== Homo sapiens RBM4B RNA-binding protein 4B ==

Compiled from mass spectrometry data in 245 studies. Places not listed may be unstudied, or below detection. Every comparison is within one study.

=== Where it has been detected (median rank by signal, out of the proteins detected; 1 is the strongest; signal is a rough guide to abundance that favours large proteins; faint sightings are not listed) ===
- cancer cell lines: #480 of 7300 (1 study)
- A2780 cells: #640 of 7600 (2 studies, 610 to 680)
- metastatic tumor: #340 of 2100 (1 study)
- iPSC-derived dopaminergic neurons: #720 of 8800 (1 study)
- mammary epithelial and breast cancer cell lines: #610 of 4300 (1 study)
- mobilized peripheral blood CD34+ cells: #920 of 8300 (1 study)
- BT-474 cells: #1000 of 8000 (2 studies, 790 to 1200)
- colon organoids: #990 of 7500 (1 study)
- leukemic stem/progenitor cells: #1000 of 7800 (1 study)
- D283 Med cells: #1200 of 9600 (1 study)
- KBM-7 cells: #1100 of 7500 (1 study)
- Panc-1 cells: #1200 of 7200 (4 studies, 760 to 4300)
- NBL-S cells: #860 of 3900 (1 study)
- lymphoma cell lines: #1300 of 9100 (1 study)
- NLF cells: #840 of 3600 (1 study)
- HFFF2 cells (Homo sapiens with Human betaherpesvirus 5): #1200 of 6800 (1 study)
- SK-N-SH cells: #830 of 3300 (1 study)
- aortic smooth muscle cells: #1000 of 5300 (1 study)
- SW1463 cells: #1400 of 8600 (1 study)
- K562 cells: #1300 of 7000 (7 studies, 820 to 4400)
- SH-SY5Y cells: #1300 of 7500 (9 studies, middle half 900 to 2200)
- cervical squamous cell carcinoma cells: #1300 of 6300 (1 study)
- MAST109 cells: #1500 of 8700 (1 study)
- MOLM-13 cells: #1300 of 6600 (2 studies, 840 to 1800)
- IMR-90 cells: #1500 of 8500 (1 study)
- craniopharyngioma: #1200 of 5300 (1 study)
- Mast97 cells: #1600 of 8700 (1 study)
- HepG2 cells: #1500 of 8200 (9 studies, middle half 1500 to 1700)
- SK-N-SH cells (Homo sapiens with Japanese encephalitis virus): #960 of 3200 (1 study)
- SEM cells: #1500 of 8100 (1 study)
- SK-N-SH cells (Homo sapiens with West Nile virus): #970 of 3200 (1 study)
- colon cancer cells: #1400 of 6100 (1 study)
- TEX cells: #1400 of 6800 (1 study)
- NCM460 cells: #660 of 1300 (1 study)
- HT-29 cells: #1700 of 9100 (3 studies, 1500 to 4800)
- Huh1 cells: #1400 of 5900 (2 studies, 1000 to 1800)
- OCI-Ly1 cells: #1700 of 7900 (1 study)
- breast: #1600 of 7300 (1 study)
- BE(2)-C cells: #1400 of 5400 (2 studies, 1200 to 1600)
- iPSC-derived microglia: #1800 of 6700 (2 studies, 1500 to 2000)
- KCNR cells: #2000 of 8700 (1 study)
- Kasumi-1 cells: #1400 of 4200 (1 study)
- SQ20B cells: #1300 of 3200 (1 study)
- synovial fibroblasts: #1100 of 2200 (1 study)
- breast tumor: #1600 of 4900 (3 studies, 930 to 1600)
- SCC61 cells: #1400 of 3300 (1 study)
- melanoma: #1700 of 4800 (1 study)
- skin: #1700 of 4700 (3 studies, 1500 to 1700)
- transplanted colon organoids: #1700 of 4700 (1 study)
- medulloblastoma: #2200 of 7700 (2 studies, 910 to 3600)
- HSC-6 cells: #1500 of 3200 (1 study)
- head and neck squamous cell carcinoma tumor: #2500 of 9200 (1 study)
- PSN1 cells: #2500 of 8900 (1 study)
- MDA-MB-231 cells: #2200 of 6400 (7 studies, 730 to 6100)
- exocrine pancreas parenchyma: #2100 of 5900 (1 study)
- HFFF2 cells: #2300 of 6700 (1 study)
- patient-derived tumoroids: #2300 of 6600 (1 study)
- MCF7 cells: #2200 of 6100 (8 studies, middle half 810 to 4700)
- OVCAR-3 cells: #2800 of 8700 (2 studies, 1600 to 3900)
- pancreatic stroma: #2300 of 5300 (1 study)
- naive pluripotent stem cells: #2000 of 4300 (1 study)
- prefrontal cortex: #2900 of 8500 (1 study)
- prostate cancer cells: #3000 of 8400 (2 studies, 580 to 5400)
- teratoma: #1900 of 3400 (1 study)
- colon goblet cells: #2700 of 6800 (1 study)
- SCC-25 cells: #1900 of 3300 (1 study)
- frontal lobe: #1800 of 3000 (1 study)
- SW620 cells: #2800 of 6800 (2 studies, 860 to 4700)
- cerebral organoids: #2900 of 7200 (4 studies, 1200 to 3800)
- JSQ-3 cells: #1900 of 3300 (1 study)
- OCI cells: #1900 of 2900 (1 study)
- DLD-1 cells: #3400 of 9300 (2 studies, 1800 to 5100)
- HT-1080 cells: #3300 of 8500 (2 studies, 1300 to 5300)
- HK-2 cells: #2400 of 4600 (2 studies, 2000 to 2900)
- pancreatic neuroendocrine neoplasm: #3000 of 7000 (1 study)
- pheochromocytoma cells: #2200 of 3600 (1 study)
- left ventricle: #3000 of 6700 (2 studies, 2600 to 3300)
- motor cortex: #2000 of 3000 (1 study)
- monocyte-derived macrophages: #3000 of 6300 (2 studies, 2400 to 3600)
- HEK293T cells: #3000 of 6300 (15 studies, middle half 960 to 3900)
- EA.hy926 cells: #3400 of 7900 (2 studies, 1400 to 5400)
- iPSC-derived neurons: #3200 of 6900 (3 studies, 2800 to 3800)
- HaCaT cells: #3700 of 9000 (2 studies, 1600 to 5700)
- peripheral blood leukocytes: #2500 of 4100 (1 study)
- KM12 cells: #3200 of 6700 (1 study)
- colorectal cancer organoids: #3200 of 6400 (1 study)
- EBC-1 cells: #2900 of 5000 (2 studies, 1800 to 4000)
- trophoblast stem cells: #2800 of 4400 (1 study)
- pluripotent stem cell-derived neurons: #2800 of 4100 (1 study)
- LM3 cells: #3200 of 5300 (1 study)
- Merkel cell carcinoma xenograft tumor (Homo sapiens with Mus musculus): #4600 of 11000 (1 study)
- induced neurons: #3900 of 7600 (3 studies, 1100 to 4400)
- liver: #3800 of 7000 (3 studies, 3200 to 4700)
- BT40 cells: #3100 of 4600 (1 study)
- MD55A3 cells: #4000 of 7700 (1 study)
- induced hepatocytes: #3500 of 5900 (1 study)
- iPSC-derived cardiomyocytes: #4800 of 11000 (1 study)
- SK-N-BE(2) cells (Homo sapiens with Human alphaherpesvirus 3): #3500 of 5600 (1 study)
- SK-N-BE(2) cells: #3500 of 5600 (1 study)
- Huh7 cells: #4200 of 8200 (5 studies, 820 to 5300)
- brain microvascular endothelial cells: #3700 of 6300 (2 studies, 3100 to 4300)
- OPM-2 cells: #4300 of 8100 (1 study)
- OV231 cells: #4100 of 7200 (1 study)
- HEK293 cells: #4100 of 7100 (19 studies, middle half 1100 to 5200)
- brain organoids (Homo sapiens with Oropouche virus): #3500 of 5200 (1 study)
- lentoid bodies: #4500 of 8700 (1 study)
- peripheral blood leukemia cells: #3700 of 5800 (1 study)
- A549-ACE2 cells: #3700 of 5700 (1 study)
- HCT116 cells: #3900 of 6300 (7 studies, 1300 to 5900)
- EGI-1 cells: #3800 of 5800 (1 study)
- neurons: #3800 of 5800 (1 study)
- LP-1 cells: #4600 of 8100 (1 study)
- A549-ACE2 cells (Homo sapiens with Severe acute respiratory syndrome-related coronavirus): #3900 of 5700 (1 study)
- induced pluripotent stem cells: #4600 of 7900 (6 studies, 600 to 6500)
- KG-1a cells: #4100 of 6000 (1 study)
- CD34+ hematopoietic stem/progenitor cells: #4400 of 7000 (1 study)
- KYSE-270 cells: #4800 of 8300 (1 study)
- HUVEC-CS cells: #4100 of 5900 (1 study)
- MDA-MB-468 cells: #5700 of 11000 (1 study)
- OV81.2 cells: #4700 of 7200 (1 study)
- embryoid bodies: #5400 of 9000 (1 study)
- RKO cells: #5000 of 7400 (1 study)
- skin fibroblasts: #4900 of 7300 (2 studies, 3700 to 6200)
- NCI-H660 cells: #5600 of 9500 (1 study)
- HMy2.C1R cells: #5100 of 7700 (1 study)
- neural stem cells: #5300 of 8400 (2 studies, 4100 to 6600)
- 1321N1 cells: #6100 of 11000 (1 study)
- COR-L24 cells: #5500 of 8500 (1 study)
- iPSC-derived neural cells: #5400 of 8300 (1 study)
- Huh7 cells (Homo sapiens with Severe acute respiratory syndrome coronavirus 2): #5200 of 7600 (1 study)
- LS180 cells: #6300 of 11000 (1 study)
- colorectal tumor: #6000 of 10000 (1 study)
- foreskin fibroblasts: #5900 of 9000 (1 study)
- embryonic stem cells: #6000 of 9000 (1 study)
- PC-3 cells: #6000 of 9000 (1 study)

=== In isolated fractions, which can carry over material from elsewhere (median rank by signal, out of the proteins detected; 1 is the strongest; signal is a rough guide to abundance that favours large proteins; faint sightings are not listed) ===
- HEK293T cells, microsomes: #330 of 6400 (1 study)
- HEK293 cells, Sarkosyl-soluble fraction: #600 of 3300 (1 study)
- brain, sarkosyl-insoluble fraction: #620 of 2500 (1 study)
- engineered vascular tissue, ECM-enriched extract (guanidine): #1200 of 7800 (1 study)
- HEK293F cells, nucleus: #1400 of 5100 (1 study)
- engineered vascular tissue, soluble extract: #1900 of 8100 (1 study)

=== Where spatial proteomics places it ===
- nucleus: U2OS cells, NCI-H1568 cells, Flp-In 293 cells, HEK293 cells

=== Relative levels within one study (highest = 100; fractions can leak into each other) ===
- haematopoietic and lymphoid cancer cell lines 100, endometrium cancer cell lines 84, prostate cancer cell lines 81, bone cancer cell lines 75, down to pleura cancer cell lines 19
- HCC1187 cells 100, MCF7 cells 78, HCC1954 cells 77, BT-549 cells 70, down to SK-BR-3 cells 56
- Hep3B cells 100, Huh7 cells 62, SNU-182 cells 61, HLE cells 58, down to PLC/PRF/5 cells 37
- Hep3B cells 100, Huh7 cells 62, SNU-182 cells 61, PH5CH-LTm cells 59, down to PLC/PRF/5 cells 37
- NCI-H1437 cells culture medium 100, NCI-H1975 cells culture medium 67, NCI-H23 cells culture medium 36
- GIN8 cells 100, GIN28 cells 94, astrocytes 93, GIN31 cells 41
- GIN28 cells membranes 100, astrocytes membranes 97, GIN8 cells membranes 58, GIN31 cells membranes 41

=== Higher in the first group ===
- human A375 melanoma cells; gemcitabine (20 nM, 24 h) vs untreated: 1.7x (n=3)
- human A673 Ewing sarcoma cells with doxycycline-inducible EWSR1-FLI1 shRNA; doxycycline-induced EWSR1-FLI1 knockdown vs untreated: 1.5x (n=3)
- cultured human cells; FBL knockdown vs scrambled control, 48 h: 1.3x (n=3)
- cultured human cells; FBL knockdown vs scrambled control, 96 h: 1.3x (n=3)
- human neural stem cells differentiated in culture for 14 days vs human neural stem cells in culture; 14 days of differentiation (PBS) vs undifferentiated: 1.6x (n=3)
- embryoid bodies differentiated from human H9 embryonic stem cells vs human H9 embryonic stem cells; embryoid body differentiation vs undifferentiated stem cells: 1.4x (n=3)
- urea-soluble insoluble fraction of human HEK293 cells transfected with huntingtin exon 1 constructs; Httex1 72Q vs Httex1 16Q: 4.4x (n=3)
- urea-soluble insoluble fraction of human HEK293 cells transfected with huntingtin exon 1 constructs; Httex1 72Q-GFP vs GFP alone: 2.2x (n=3)
- human HEK293T cells; chronic heat stress 39 °C for 1 day vs 37 °C, wild type: 1.7x (n=3)
- human HEK293T cells; chronic heat stress 39 °C for 4 days vs 37 °C, Hsp90α knockout: 1.7x (n=3)
- human HEK293T cells; cPDS vs untreated: 1.8x (n=5)
- human hiPSC-derived Ngn2-induced neurons vs human hiPSCs; Ngn2-induced neurons (18 days) vs hiPSCs: 1.9x (n=2)
- H9 human embryonic stem cells differentiating into induced neurons by NGN2 induction; day 2 vs day 0 of neuronal differentiation: 1.4x (n=2)
- H9 human embryonic stem cells differentiating into induced neurons by NGN2 induction; day 4 vs day 0 of neuronal differentiation: 1.8x (n=2)
- H9 human embryonic stem cells differentiating into induced neurons by NGN2 induction; day 6 vs day 0 of neuronal differentiation: 2.2x (n=2)
- H9 human embryonic stem cells differentiating into induced neurons by NGN2 induction; day 8 vs day 0 of neuronal differentiation: 2.6x (n=2); this study has 3 more such comparisons
- human induced pluripotent stem cells 201B7 vs human dermal fibroblasts HDF1388 in culture; iPSC 201B7 vs parental dermal fibroblasts: 1.5x (n=3)
- human KOLF2.1J iPSCs differentiated into neurons in culture; day 3 of neuronal differentiation vs undifferentiated iPSCs: 1.8x (n=5)
- human KOLF2.1J iPSCs differentiated into neurons in culture; day 7 of neuronal differentiation vs undifferentiated iPSCs: 3.3x (n=5)
- human KOLF2.1J iPSCs differentiated into neurons in culture; day 10 of neuronal differentiation vs undifferentiated iPSCs: 3x (n=5)
- human KOLF2.1J iPSCs differentiated into neurons in culture; day 14 of neuronal differentiation vs undifferentiated iPSCs: 3.1x (n=5); this study has 2 more such comparisons
- human NGN3-inducible iPSC-derived neurons (NGN3m line) differentiated in culture; day 5 vs day 3 of doxycycline-induced NGN3 differentiation: 3.2x (n=3)
- human Ff-I01 iPSCs differentiated into hepatocyte-like cells in 2D culture; day 7 of differentiation vs day 0 iPSCs: 3.1x (n=3)
- human Ff-I01 iPSCs differentiated into hepatocyte-like cells in 2D culture; day 9 of differentiation vs day 0 iPSCs: 2.5x (n=3)
- human K029A melanoma cells; chronic BRAF-inhibitor resistant vs parental, both DMSO-treated: 1.3x (n=3)
- human LUHMES cells differentiated towards neurons in culture; day 15 of differentiation vs day 0, wild type: 2x (n=3)
- early-stage non-small cell lung cancer tumours; large cell neuroendocrine carcinoma vs adenocarcinoma: 1.4x (n=10)
- human SKBR3 cells; 10-fold excess cysteine vs complete medium (24 h): 2x (n=3)

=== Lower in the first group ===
- FACS-sorted erythroid cells from in vitro differentiation of human CD34+ hematopoietic stem and progenitor cells; orthochromatic stage vs polychromatophilic stage: 2x (n=4)
- laser-microdissected epithelial cells from human fallopian tube lesions and high-grade serous carcinoma; invasive carcinoma vs FOXJ1-negative epithelium: 1.5x (n=6)
- human HCT116 colorectal cancer cells; BRG1 knockout after 8 months vs early time point: 1.3x (n=2)
- human HCT116 colorectal carcinoma cells; auranofin vs untreated control: 3.1x (n=3)
- human HEK-293 cells with a doxycycline-inducible GFP-TDP-43 wild type transgene; doxycycline induction of GFP-TDP-43 wild type vs uninduced: 1.6x (n=4)
- human HEK293T cells; MG132 vs DMSO in cysteine-free medium: 1.5x (n=4)
- NP-40-insoluble fraction of human IMR90 lung fibroblasts; replicative senescent vs proliferative, both ATP-supplemented: 2.1x (n=4)
- proliferative early-passage human IMR90 lung fibroblasts; Inflachromene (5 days) vs untreated: 2.1x (n=3)
- human jejunal enteroids derived from adult stem cells; basal-out suspension culture vs Matrigel culture, both in differentiation medium for 6 days: quantified only in Matrigel enteroids (n=4)
- human KGN granulosa tumor cells; PUM2 siRNA vs non-targeting siRNA: 1.9x (n=3)
- human LNCaP cells; compound T (48 h) vs DMSO: 1.5x (n=3)
- human MDA-MB-231 breast cancer cells; palbociclib (7 days) vs DMSO, in serum-containing medium: 1.3x (n=2)
- human MDA-MB-231 breast cancer cells; palbociclib (7 days) vs DMSO, serum-free medium for the last 24 h: 1.5x (n=3)
- human MDA-MB-231 breast cancer cells; WEHI-092 (10 µM, 24 h) vs DMSO: 1.5x (n=5)
- human MDA-MB-231 breast cancer cells; WEHI-092 (24 h) vs DMSO: 1.5x (n=5)
- human MDA-MB-231 triple-negative breast cancer cells; radioresistant vs parental (radiosensitive): 1.7x (n=3)
- human OVCAR3 ovarian cancer cells; wheldone (1 µM, 24 h) vs DMSO: 1.6x (n=3)
- pancreatic cells differentiated in vitro from human embryonic stem cell line HUES8; day 59 duct-like organoids vs day 13 pancreatic progenitors: 1.8x (n=3)
- human ReNcell neural stem cells differentiated into neurons; day 8 vs day 0 of neuronal induction, 2D culture: 1.5x (n=2)
- human ReNcell neural stem cells differentiated into neurons; day 18 vs day 0 of neuronal induction, 2D culture: 1.6x (n=2)
- human induced pluripotent stem cell-derived retinal pigment epithelium monolayers; 48 h after enzymatic dissociation vs undissociated monolayer: 1.4x (n=3)
- in vitro differentiated human SGBS adipocytes; 10 µM TBBPA vs DMSO (8 days): 1.8x (n=4)
- human SW1222 colorectal cancer cells; hypoxia vs normoxia, both at pH 6.4: 2.2x (n=3)
- human SW1222 colorectal cancer cells; acidic pH 6.4 vs pH 7.4, both in hypoxia: 2x (n=3)
- PMA-differentiated human THP-1 macrophages vs human THP-1 cells; PMA-differentiated M0 macrophages vs undifferentiated THP-1 monocytes: 2.6x (n=3)
- human U2OS osteosarcoma cells; Nutlin-3a (24 h) vs DMSO, in parental cells: 1.6x (n=10)

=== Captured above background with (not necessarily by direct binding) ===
- streptavidin pull-downs of biotinylated proteins from fixed human cultured cells; XIST RNA FISH+ labeling vs control: 2.4x (n=3)
- anti-GFP pull-downs from human HEK293 cells expressing ZCCHC4-GFP vs anti-GFP pull-downs from human HEK293 cells expressing GFP; ZCCHC4-GFP pull-down vs GFP alone: quantified only in ZCCHC4-GFP (n=6)
- human 293T cells; organic solvent extraction of cross-linked nucleic acid-protein complexes vs total cell lysate: 5.6x (n=3)
- anti-GFP chromatin pull-downs from human HEK293T cells with doxycycline-induced GFP-tagged protein; ZBTB7A-GFP pull-down vs GFP alone: quantified only in ZBTB7A-GFP (n=2)
- streptavidin pull-downs of biotinylated proteins from human HEK293T cells expressing BioID-Myc constructs; BioID-Myc-EYA4 pull-down vs BioID-Myc alone: quantified only in BioID-EYA4 (n=4)
- lysates of interferon-treated, differentiated HBV-replicating HepG2H1.3 cells, pulled down with streptavidin beads; single-stranded DNA oligomer 033 pull-down vs beads only: quantified only in ssDNA 033 (n=4)
- lysates of interferon-treated, differentiated HBV-replicating HepG2H1.3 cells, pulled down with streptavidin beads; single-stranded DNA oligomer 034 pull-down vs beads only: quantified only in ssDNA 034 (n=4)
- streptavidin bead pull-downs from lysate of human INA-6 myeloma cells; probe BG137 pull-down vs control beads: 36x (n=3)

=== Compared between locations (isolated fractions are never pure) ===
- Homo sapiens CD4+ T cells; nucleus vs cytosol, resting cells: 3.9x higher (n=3)
- Homo sapiens CD4+ T cells; membrane/organelle fraction vs cytosol, resting cells: 3.3x higher (n=3)
- Homo sapiens cultured cells; nucleus vs cytoplasm in mock-infected cells: quantified only in mock nucleus (n=4)
- laser-microdissected epithelial cells from human fallopian tube lesions and high-grade serous carcinoma; FOXJ1-positive vs FOXJ1-negative epithelium: 1.7x higher (n=25)
- Homo sapiens HEK293F cells; nuclear fraction vs cytoplasmic fraction: quantified only in nucleus input (n=4)
- human neural stem cells; nucleus vs whole cell input: 1.7x higher (n=4)
- human neural stem cells; nucleus vs cytosol: 1.8x higher (n=4)
- Homo sapiens; SCC-25 cells vs HSC-6 cells: 1.5x lower (n=3)

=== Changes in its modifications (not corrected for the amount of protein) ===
- S86 phosphorylation (Q9BQ04): human MM.1S multiple myeloma cells; 18 nM carfilzomib (24 h) vs DMSO: 10x higher (n=3)